**Homo sapiens INAFM1 (Putative transmembrane protein INAFM1)**

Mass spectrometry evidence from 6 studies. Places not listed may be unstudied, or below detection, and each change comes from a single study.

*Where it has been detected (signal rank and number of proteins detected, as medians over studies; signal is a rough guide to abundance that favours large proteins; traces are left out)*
urine	#580 of 2500 (2 studies, 200 to 970)

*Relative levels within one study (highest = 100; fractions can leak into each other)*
MDA-MB-157 cells 100, HCC1419 cells 89, MCF7 cells 73, HCC1143 cells 25, down to T47D cells 9

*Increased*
day 3 of neuronal differentiation vs undifferentiated iPSCs, in human KOLF2.1J iPSCs differentiated into neurons in culture: quantified only in day 3 (n=5)
day 7 of neuronal differentiation vs undifferentiated iPSCs, in human KOLF2.1J iPSCs differentiated into neurons in culture: quantified only in day 7 (n=5)
day 10 of neuronal differentiation vs undifferentiated iPSCs, in human KOLF2.1J iPSCs differentiated into neurons in culture: quantified only in day 10 (n=5)
day 14 of neuronal differentiation vs undifferentiated iPSCs, in human KOLF2.1J iPSCs differentiated into neurons in culture: quantified only in day 14 (n=5)
day 21 of neuronal differentiation vs undifferentiated iPSCs, in human KOLF2.1J iPSCs differentiated into neurons in culture: quantified only in day 21 (n=5)

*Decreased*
long-term estrogen deprivation vs parental regular medium, in human MCF7 breast cancer cells: 6.3× (n=3)
temozolomide for 21 days vs untreated, in human U251 glioblastoma cells under continuous temozolomide treatment: 2.9× (n=5)